Title: Sus scrofa ADH1C – Uncharacterized protein

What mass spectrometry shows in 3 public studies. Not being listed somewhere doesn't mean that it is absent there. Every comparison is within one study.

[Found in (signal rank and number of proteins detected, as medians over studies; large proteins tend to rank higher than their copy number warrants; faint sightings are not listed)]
stomach pylorus | rank 240 of 3000 (1 study)
duodenum | rank 450 of 3500 (1 study)
distal colon | rank 1300 of 3200 (1 study)
ileum | rank 1300 of 3300 (1 study)
proximal colon | rank 1400 of 3500 (1 study)
cecum | rank 1700 of 3500 (1 study)

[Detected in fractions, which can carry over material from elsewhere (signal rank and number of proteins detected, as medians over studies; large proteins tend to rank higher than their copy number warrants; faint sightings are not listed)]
liver, microsomes | rank 2 of 1800 (1 study)
liver, cytosol | rank 2 of 1300 (1 study)
kidney, cytosol | rank 72 of 1600 (1 study)

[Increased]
abdominal sepsis with early APRV vs sham laparotomy [blood plasma of female Yorkshire pigs depleted of abundant proteins, 36 h into the experiment]: 10-fold (n=4)